Title: Proteins co-immunoprecipitated with the GABAA receptor α1 subunit from mouse olfactory bulb

Detergent extracts of mouse olfactory bulb were immunoprecipitated with an antibody against the GABAA receptor α1 subunit. The olfactory bulb has dense GABAergic circuitry, in which granule and periglomerular interneurons inhibit mitral and tufted cells. The control is an anti-Gria2/3 pull-down of AMPA receptors from the same tissue.

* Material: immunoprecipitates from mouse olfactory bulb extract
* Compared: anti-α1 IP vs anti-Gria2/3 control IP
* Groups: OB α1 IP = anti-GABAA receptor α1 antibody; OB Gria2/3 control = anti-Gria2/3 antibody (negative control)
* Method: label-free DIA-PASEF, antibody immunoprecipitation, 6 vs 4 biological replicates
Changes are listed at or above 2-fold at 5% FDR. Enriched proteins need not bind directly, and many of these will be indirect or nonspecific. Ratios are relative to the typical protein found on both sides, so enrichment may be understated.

Of 2780 proteins tested, 130 were enriched.

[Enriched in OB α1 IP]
{"gene": "Gabrb2", "description": "Gamma-aminobutyric acid receptor subunit beta-2", "fold": "310×"}
{"gene": "Nlgn2", "description": "Neuroligin-2", "fold": "290×"}
{"gene": "Gabra1", "description": "Gamma-aminobutyric acid receptor subunit alpha-1", "fold": "240×"}
{"gene": "Gabrg2", "description": "Gamma-aminobutyric acid receptor subunit gamma-2", "fold": "170×"}
{"gene": "Gabrb1", "description": "Gamma-aminobutyric acid receptor subunit beta-1", "fold": "150×"}
{"gene": "Gabra3", "description": "Gamma-aminobutyric acid receptor subunit alpha-3", "fold": "120×"}
{"gene": "Gabrb3", "description": "Gamma-aminobutyric acid receptor subunit beta-3", "fold": "93×"}
{"gene": "Nlgn3", "description": "Neuroligin-3", "fold": "89×"}
{"gene": "Nlgn4l", "description": "Neuroligin 4-like", "fold": "67×"}
{"gene": "Gabra4", "description": "Gamma-aminobutyric acid receptor subunit alpha-4", "fold": "43×"}
{"gene": "Camkv", "description": "CaM kinase-like vesicle-associated protein", "fold": "35×"}
{"gene": "Gabra5", "description": "Gamma-aminobutyric acid receptor subunit alpha-5", "fold": "25×"}
{"gene": "Gyg1", "description": "Glycogenin-1", "fold": "19×"}
{"gene": "Gabrd", "description": "Gamma-aminobutyric acid receptor subunit delta", "fold": "12×"}
{"gene": "Aldh5a1", "description": "Succinate-semialdehyde dehydrogenase, mitochondrial", "fold": "11×"}
{"gene": "Gpc1", "description": "Glypican-1", "fold": "11×"}
{"gene": "Nrxn1", "description": "Neurexin-1", "fold": "8×"}
{"gene": "Gys1", "description": "Glycogen [starch] synthase, muscle", "fold": "7.8×"}
{"gene": "Nrip3", "description": "Nuclear receptor-interacting protein 3", "fold": "7.7×"}
{"gene": "Pelp1", "description": "Proline-, glutamic acid- and leucine-rich protein 1", "fold": "6.5×"}
{"gene": "Wdr18", "description": "WD repeat-containing protein 18", "fold": "5.9×"}
{"gene": "Nrxn3", "description": "Neurexin-3", "fold": "5×"}
{"gene": "Tmem35a", "description": "Novel acetylcholine receptor chaperone", "fold": "4.6×"}
{"gene": "Csnk2a2", "description": "Casein kinase II subunit alpha'", "fold": "4.6×"}
{"gene": "Nrxn2", "description": "Neurexin-2", "fold": "4.6×"}
{"gene": "Ppm1g", "description": "Protein phosphatase 1G", "fold": "4.5×"}
{"gene": "Klc2", "description": "Kinesin light chain 2", "fold": "4.5×"}
{"gene": "Srsf4", "description": "Serine/arginine-rich splicing factor 4", "fold": "4.1×"}
{"gene": "Slc30a3", "description": "Probable proton-coupled zinc antiporter SLC30A3", "fold": "4.1×"}
{"gene": "Atg5", "description": "Autophagy protein 5", "fold": "3.9×"}
{"gene": "Xpo5", "description": "Exportin-5", "fold": "3.9×"}
{"gene": "Ube2o", "description": "(E3-independent) E2 ubiquitin-conjugating enzyme UBE2O", "fold": "3.7×"}
{"gene": "Csnk2b", "description": "Casein kinase II subunit beta", "fold": "3.6×"}
{"gene": "Slc4a1", "description": "Band 3 anion transport protein", "fold": "3.6×"}
{"gene": "Plppr3", "description": "Phospholipid phosphatase-related protein type 3", "fold": "3.4×"}
{"gene": "Kpna6/Kpna1", "description": "Importin subunit alpha-7", "fold": "3.3×"}
{"gene": "Map4", "description": "Microtubule-associated protein 4", "fold": "3.3×"}
{"gene": "Ago2", "description": "Protein argonaute-2", "fold": "3.2×"}
{"gene": "Hp1bp3", "description": "Heterochromatin protein 1-binding protein 3", "fold": "3.2×"}
{"gene": "Rpl26", "description": "Large ribosomal subunit protein uL24", "fold": "3.2×"}
{"gene": "Rpl27a", "description": "Large ribosomal subunit protein uL15", "fold": "3.1×"}
{"gene": "Csnk2a1", "description": "Casein kinase II subunit alpha", "fold": "3×"}
{"gene": "H1f10", "description": "H15 domain-containing protein", "fold": "3×"}
{"gene": "Adcy8", "description": "Adenylate cyclase type 8", "fold": "2.9×"}
{"gene": "Kiaa0513", "description": "Uncharacterized protein KIAA0513", "fold": "2.9×"}
{"gene": "Rps26", "description": "Small ribosomal subunit protein eS26", "fold": "2.8×"}
{"gene": "Kcnj10", "description": "ATP-sensitive inward rectifier potassium channel 10", "fold": "2.8×"}
{"gene": "Rpl14", "description": "Large ribosomal subunit protein eL14", "fold": "2.8×"}
{"gene": "Ilf3", "description": "Interleukin enhancer-binding factor 3", "fold": "2.7×"}
{"gene": "Pds5b", "description": "Sister chromatid cohesion protein PDS5 homolog B", "fold": "2.7×"}
{"gene": "Rpl10", "description": "Large ribosomal subunit protein uL16", "fold": "2.7×"}
{"gene": "Rpl24", "description": "Large ribosomal subunit protein eL24", "fold": "2.7×"}
{"gene": "Ube2q1", "description": "Ubiquitin-conjugating enzyme E2 Q1", "fold": "2.7×"}
{"gene": "Mtdh", "description": "Protein LYRIC", "fold": "2.7×"}
{"gene": "Rps8", "description": "Small ribosomal subunit protein eS8", "fold": "2.6×"}
{"gene": "Rpl5", "description": "Large ribosomal subunit protein uL18", "fold": "2.6×"}
{"gene": "Rps3a", "description": "Small ribosomal subunit protein eS1", "fold": "2.6×"}
{"gene": "Ncl", "description": "Nucleolin", "fold": "2.6×"}
{"gene": "Kcna3", "description": "Potassium voltage-gated channel subfamily A member 3", "fold": "2.5×"}
{"gene": "Rps23", "description": "Small ribosomal subunit protein uS12", "fold": "2.5×"}
{"gene": "Rps3", "description": "Small ribosomal subunit protein uS3", "fold": "2.5×"}
{"gene": "Sdc4", "description": "Syndecan-4", "fold": "2.5×"}
{"gene": "Srpk2", "description": "SRSF protein kinase 2", "fold": "2.5×"}
{"gene": "Mrpl19", "description": "Large ribosomal subunit protein bL19m", "fold": "2.5×"}
{"gene": "Zc2hc1a", "description": "Zinc finger C2HC domain-containing protein 1A", "fold": "2.5×"}
{"gene": "Armc10", "description": "Armadillo repeat-containing protein 10", "fold": "2.5×"}
{"gene": "Map7d1", "description": "MAP7 domain-containing protein 1", "fold": "2.5×"}
{"gene": "Eif3m", "description": "Eukaryotic translation initiation factor 3 subunit M", "fold": "2.4×"}
{"gene": "Pura", "description": "Transcriptional activator protein Pur-alpha", "fold": "2.4×"}
{"gene": "Larp1", "description": "La-related protein 1", "fold": "2.4×"}
{"gene": "Gpr158", "description": "Metabotropic glycine receptor", "fold": "2.4×"}
{"gene": "Rpl13a", "description": "Large ribosomal subunit protein uL13", "fold": "2.4×"}
{"gene": "Mto1", "description": "5-taurinomethyluridine-[tRNA] synthase subunit MTO1, mitochondrial", "fold": "2.4×"}
{"gene": "Lmtk3", "description": "Serine/threonine-protein kinase LMTK3", "fold": "2.4×"}
{"gene": "Hadha", "description": "Trifunctional enzyme subunit alpha, mitochondrial", "fold": "2.4×"}
{"gene": "Purb", "description": "Transcriptional regulator protein Pur-beta", "fold": "2.3×"}
{"gene": "Ktn1", "description": "Kinectin", "fold": "2.3×"}
{"gene": "Rpl21", "description": "Large ribosomal subunit protein eL21", "fold": "2.3×"}
{"gene": "Ncbp1", "description": "Nuclear cap-binding protein subunit 1", "fold": "2.3×"}
{"gene": "Rasgrf1", "description": "Ras-specific guanine nucleotide-releasing factor 1", "fold": "2.3×"}
{"gene": "Sart3", "description": "Spliceosome associated factor 3, U4/U6 recycling protein", "fold": "2.3×"}
{"gene": "Purg", "description": "Purine-rich element-binding protein gamma", "fold": "2.3×"}
{"gene": "Gphn", "description": "Gephyrin", "fold": "2.3×"}
{"gene": "Ranbp10", "description": "Ran-binding protein 10", "fold": "2.3×"}
{"gene": "Rpl31", "description": "Large ribosomal subunit protein eL31", "fold": "2.3×"}
{"gene": "Rps24", "description": "Small ribosomal subunit protein eS24", "fold": "2.3×"}
{"gene": "Rpl28", "description": "Large ribosomal subunit protein eL28", "fold": "2.2×"}
{"gene": "Impdh1", "description": "Inosine-5'-monophosphate dehydrogenase 1", "fold": "2.2×"}
{"gene": "Rpl7", "description": "Large ribosomal subunit protein uL30", "fold": "2.2×"}
{"gene": "Mogs", "description": "Mannosyl-oligosaccharide glucosidase", "fold": "2.2×"}
{"gene": "Exog", "description": "Nuclease EXOG, mitochondrial", "fold": "2.2×"}
{"gene": "Rpl6", "description": "Large ribosomal subunit protein eL6", "fold": "2.2×"}
{"gene": "Dhx36", "description": "ATP-dependent DNA/RNA helicase DHX36", "fold": "2.2×"}
{"gene": "Rps17", "description": "Small ribosomal subunit protein eS17", "fold": "2.2×"}
{"gene": "Strbp/Ilf3", "description": "Spermatid perinuclear RNA-binding protein", "fold": "2.2×"}
{"gene": "Mast3", "description": "Microtubule-associated serine/threonine-protein kinase 3", "fold": "2.2×"}
{"gene": "Caskin1", "description": "Caskin-1", "fold": "2.1×"}
{"gene": "Rps10", "description": "Small ribosomal subunit protein eS10", "fold": "2.1×"}
{"gene": "Mrpl44", "description": "Large ribosomal subunit protein mL44", "fold": "2.1×"}
{"gene": "Rps4x", "description": "Small ribosomal subunit protein eS4", "fold": "2.1×"}
{"gene": "Gtf3c3", "description": "General transcription factor IIIC, polypeptide 3", "fold": "2.1×"}
{"gene": "Farp1", "description": "FERM, ARHGEF and pleckstrin domain-containing protein 1", "fold": "2.1×"}
{"gene": "Rpsa", "description": "Small ribosomal subunit protein uS2", "fold": "2.1×"}
{"gene": "Rasgrp2", "description": "RAS guanyl-releasing protein 2", "fold": "2.1×"}
{"gene": "Rpl23a", "description": "Large ribosomal subunit protein uL23", "fold": "2.1×"}
{"gene": "Rpl13", "description": "Large ribosomal subunit protein eL13", "fold": "2.1×"}
{"gene": "Rpl4", "description": "Large ribosomal subunit protein uL4", "fold": "2.1×"}
{"gene": "Ampd3", "description": "AMP deaminase 3", "fold": "2×"}
{"gene": "Rpl10a", "description": "Large ribosomal subunit protein uL1", "fold": "2×"}
{"gene": "Ssb", "description": "Lupus La protein homolog", "fold": "2×"}
{"gene": "Sec24b", "description": "Sec24-related gene family, member B (S. cerevisiae)", "fold": "2×"}
{"gene": "Sf3b1", "description": "Splicing factor 3B subunit 1", "fold": "2×"}
{"gene": "Psd", "description": "PH and SEC7 domain-containing protein 1", "fold": "2×"}
{"gene": "Rpl9", "description": "Large ribosomal subunit protein uL6", "fold": "2×"}
{"gene": "Nap1l1", "description": "Nucleosome assembly protein 1-like 1", "fold": "2×"}
{"gene": "Ampd2", "description": "AMP deaminase 2", "fold": "2×"}
{"gene": "Fxr1", "description": "RNA-binding protein FXR1", "fold": "2×"}
{"gene": "Gtf3c4", "description": "General transcription factor 3C polypeptide 4", "fold": "2×"}
{"gene": "Atp9a", "description": "Probable phospholipid-transporting ATPase IIA", "fold": "2×"}

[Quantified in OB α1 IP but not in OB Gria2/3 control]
{"gene name": "Lhfpl3", "description": "LHFPL tetraspan subfamily member 3 protein", "replicates detected": "6/6"}
{"gene name": "Nlgn1", "description": "Neuroligin-1", "replicates detected": "6/6"}
{"gene name": "Lhfpl4", "description": "LHFPL tetraspan subfamily member 4 protein", "replicates detected": "6/6"}
{"gene name": "Gabra2", "description": "Gamma-aminobutyric acid receptor subunit alpha-2", "replicates detected": "6/6"}
{"gene name": "Gabrg1", "description": "Gamma-aminobutyric acid receptor subunit gamma-1", "replicates detected": "6/6"}
{"gene name": "Gpc5", "description": "Glypican-5", "replicates detected": "6/6"}
{"gene name": "Gabrg3", "description": "Gamma-aminobutyric acid receptor subunit gamma-3", "replicates detected": "6/6"}
{"gene name": "Mre11", "description": "Double-strand break repair protein MRE11", "replicates detected": "6/6"}
{"gene name": "Clstn1", "description": "Calsyntenin-1", "replicates detected": "6/6"}
{"gene name": "Inpp4b", "description": "Type II inositol 3,4-bisphosphate 4-phosphatase", "replicates detected": "6/6"}
{"gene name": "Lrrtm1", "description": "Leucine-rich repeat transmembrane neuronal protein 1", "replicates detected": "6/6"}

Neuroligin-2 is enriched as strongly as the receptor's own α1, β2 and γ2 subunits, which points to a large share of α1 receptors in this region being bound to neuroligin-2. Lhfpl3, Lhfpl4, neurexins and the synaptic adhesion proteins Lrrtm1 and calsyntenin-1 are also co-purified. Some ribosomal and splicing proteins are modestly enriched and are likely nonspecific.